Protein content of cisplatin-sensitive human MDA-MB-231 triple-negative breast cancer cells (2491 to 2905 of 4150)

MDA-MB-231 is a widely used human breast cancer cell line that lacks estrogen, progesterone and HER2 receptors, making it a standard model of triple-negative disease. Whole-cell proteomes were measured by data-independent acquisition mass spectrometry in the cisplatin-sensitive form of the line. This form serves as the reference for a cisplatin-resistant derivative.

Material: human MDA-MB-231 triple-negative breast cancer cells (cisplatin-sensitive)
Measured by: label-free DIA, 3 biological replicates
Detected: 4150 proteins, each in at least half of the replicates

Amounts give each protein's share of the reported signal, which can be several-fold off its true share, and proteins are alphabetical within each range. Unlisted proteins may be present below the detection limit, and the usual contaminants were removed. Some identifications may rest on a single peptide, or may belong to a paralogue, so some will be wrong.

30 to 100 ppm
ACADM
ACADSB
ACSL3
ADAM17
ADI1
ADNP
AGAP1
AGFG2
AGL
AGO2
AKR7A2/AKR7L
ALKBH5
ANAPC1
ANKFY1
ANLN
APLP2
APMAP
ARFGAP2
ARHGEF12
ARID1A
ARMCX3
ASCC3
ASPSCR1
ATG2B
ATG7
ATM
ATP6V0A2
ATRX
BACC1
BCL2L1
BRD4
CAMK1
CARHSP1
CAVIN3
CCDC137
CCDC25
CCDC6
CCND1
CCZ1B/CCZ1
CDC40
CDK7
CDKN2AIP
CEP55
CETN2/CETN1
CFAP20
CHCHD7
CIP2A
CLCN5
CLPB
CLPP
CNOT10
CNOT3
CNPY3
COL5A1
COMMD4
CROCC2
CUL4A
DAG1
DCAF7
DCAKD
DCTN6
DCTPP1
DEF6
DEFA1/DEFA3
DERA
DERL2
DHRS13
DHRS4
DHX33
DIMT1
DMAP1
DNAJC9
DOCK1
DVL2
EML2
ENPP4
EPPK1
EPS8L2
ERCC6L
EXOC4
EXOC7
EXOSC4
EXOSC5
FBXO22
FCF1
FCHO2
FLOT1
FNTB
FOCAD
FRMD8
GALK2
GLG1
GNL2
GOSR2
GPC1
GRB7
GSPT2
GTF3C2
GTF3C4
GUK1
H6PD
HDAC2
HDGFL2
HIP1R
HSD17B13
HTT
IFNB1
IKBKG
INF2
INTS10
INTS13
INTS8
ITGAV
JMJD6
KDM5C
KEAP1
KIF2C
KIRREL1
KLC2
LAMC1
LCLAT1
LEO1
LLGL1
LMCD1
LRBA
LSM11
LZTFL1
MACF1
MAFG
MAP4K5
MAPK9
MAPKAPK5
MECR
MRPS23
MRPS28
MSI2
MTA3
MYADM
MYCBP
NAA20
NADK2
NCOA5
NDRG3
NDUFA5
NDUFA7
NECAP2
NFS1
NHLRC2
NIPSNAP2
NISCH
NMD3
NOC2L
NOL10
NOP10
NOP9
NPTXR
NRM
NT5C
NUDT4
NUP107
NUP188
OSGEP
PACS1
PACSIN3
PDE6D
PEA15
PEF1
PFKM
PHC2
PHF2
PIGU
PIK3C3
PIK3R4
PIP4K2C
PKP2
PLIN2
PLK1
POFUT1
POLE
POMP
PPM1B
PPP1R11
PPP2R5A
PRKCI
PRORSD1P
PSME2
PTDSS1
PUS10
PXN
QTRT1
RAB23
RAB3GAP2
RACGAP1
RAE1
RAF1
RBFOX2
RBM15
RBM4B
RCN3
RNF113A
RNF126
RRAGC
S100A16
SCAF8
SCRN2
SEC61A2
SF3A2
SIGMAR1
SIN3A
SLC12A2
SLC25A23
SLC5A3
SLIT2
SMAD5
SMARCD3
SNAPIN
SNX4
SPG21
SRA1
SRXN1
STAM
STAM2
STAT1
STK24
STRN4
STX1A
STX1B
STX6
SUPV3L1
TAF4
TAOK1
TAOK3
TBC1D9B
TBK1
TCIRG1
TDP1
TEX30
TFIP11
THYN1
TIMM44
TIMM50
TIMMDC1
TJP2
TMED3
TMEM214
TMTC3
TNFAIP8
TOLLIP
TOMM34
TRAPPC4
TRAPPC8
TRIOBP
TRMT1
TTC39B
UBE2F
UBE2O
UBR5
UBXN7
UNC119B
UPRT
USP19
USP24
VMP1
VPS11
VPS18
VPS26C
WDR33
WDR48
WDR6
WDR7
WDR77
YTHDF2
ZC3H11A
ZC3H14
ZEB2
ZFAND6
ZFPL1
ZMYND8

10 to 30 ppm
AAMDC
ABCC1
ABHD5
ACTR10
AFG3L2
ALDH16A1
ANAPC2
ANAPC5
ARFGAP1
ASAP1
ATG3
BCLAF1
BIRC6
BRAP
CASP7
CBX8
CCDC9
CD2AP
CDC27
CDK6
CHAF1B
CHMP6
CLDN9
COA7
CUEDC2
CYGB
DBT
DCTN5
DENND4C
DNAAF5
DOCK4
DOHH
ELMO1
EPN2
ERI3
ERLIN1
EXOC5
FADS3
FBXO7
FHIP2A
FZD7
GCAT
GGA2
GINS4
GNPNAT1
GOLGA3
GOLGA5
GOPC
GPX7
GRHPR
GTF3C3
HGSNAT
HMOX2
HOXB9
IKBKB
IMPDH1
ISCA2
ISCU
JAK1
KDM2A
KIF16B
KLHL9
LGALSL
LRCH1
LSS
MCFD2
MECP2
MED1
MED21
MICAL1
MROH1
MRPL4
MRPL48
MT-CYB
MTMR2
MTMR3
NACC2
NCDN
NOVA1
NSUN4
ODR4
OSBPL9
PBRM1
PCYOX1
PDGFRB
PHLDB2
PIGK
PIGW
PIN1
PPP2R5E
PSMG2
PTEN
PTP4A2
PTPN12
RABGGTB
RALB
RANBP10
RANBP9
RBBP6
RBM24/RBM38
RDH14
RGPD5
RGS10
RGS22
RNF114
RNF185
RPF1
SAP30BP
SELENBP1
SERPINB7
SH3KBP1
SNAP23
SNX8
STK38
TENM4
THOC6
TMEM147
TMSB10
TRAPPC2L
TSNAX
TTF2
TUBB3
TUBGCP3
UBR7
UPF2
UROD
USF1
UTP14A
UTP20
VPS26B
VWA8
WDR26
WDR3
WRNIP1
YY1
ZSWIM8
ZYX